Title: Trypanosoma cruzi Present in the outer mitochondrial membrane proteome 10 (C4B63_5g352)

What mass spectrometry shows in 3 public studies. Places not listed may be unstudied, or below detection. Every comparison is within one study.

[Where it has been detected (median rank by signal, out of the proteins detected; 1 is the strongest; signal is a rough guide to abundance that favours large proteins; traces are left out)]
• cultured cells — rank 100 of 3200 (1 study)
• cultured cells (Trypanosoma cruzi with Rattus norvegicus) — rank 590 of 3100 (1 study)
• trypomastigotes — rank 1200 of 2300 (1 study)

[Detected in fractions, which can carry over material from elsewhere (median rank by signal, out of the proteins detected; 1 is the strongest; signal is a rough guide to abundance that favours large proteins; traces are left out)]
• cultured cells, soluble fraction — rank 83 of 2000 (1 study)

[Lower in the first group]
• metacyclic trypomastigotes vs epimastigotes, in Trypanosoma cruzi Sylvio X10 metacyclic trypomastigotes purified from culture vs Trypanosoma cruzi Sylvio X10 epimastigotes from axenic culture: 2.8× (n=4)
• amastigotes vs epimastigotes, in Trypanosoma cruzi Sylvio X10 amastigotes purified from infected H9-C2 cardiomyocyte cultures vs Trypanosoma cruzi Sylvio X10 epimastigotes from axenic culture: 3.4× (n=4)
• cell-derived trypomastigotes vs epimastigotes, in Trypanosoma cruzi Sylvio X10 cell culture-derived trypomastigotes from infected H9-C2 cardiomyocyte cultures vs Trypanosoma cruzi Sylvio X10 epimastigotes from axenic culture: 2.2× (n=4)